Canis lupus PLCB3, 1-phosphatidylinositol 4,5-bisphosphate phosphodiesterase

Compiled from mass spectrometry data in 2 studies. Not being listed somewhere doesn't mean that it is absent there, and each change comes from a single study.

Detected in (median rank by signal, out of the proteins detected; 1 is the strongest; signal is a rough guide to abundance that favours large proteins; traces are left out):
endothelial colony-forming cells — rank 2600 of 7200 (1 study)

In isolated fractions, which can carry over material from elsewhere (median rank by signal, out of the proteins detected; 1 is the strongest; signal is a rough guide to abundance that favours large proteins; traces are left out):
ileum, mucus — rank 580 of 3100 (1 study)
duodenum, mucus — rank 600 of 3300 (1 study)
jejunum, mucus — rank 620 of 3500 (1 study)